Title: ISCA1, Iron-sulfur cluster assembly 1, Chlorocebus sabaeus

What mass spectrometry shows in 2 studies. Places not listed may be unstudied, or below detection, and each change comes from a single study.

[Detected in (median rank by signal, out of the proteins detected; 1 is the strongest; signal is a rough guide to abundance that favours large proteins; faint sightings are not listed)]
* COS-7 cells [#3500 of 7900 (1 study)]
* Vero E6 cells [#3900 of 6100 (1 study)]
* Vero E6 cells (Chlorocebus sabaeus with Severe acute respiratory syndrome coronavirus 2) [#4200 of 6100 (1 study)]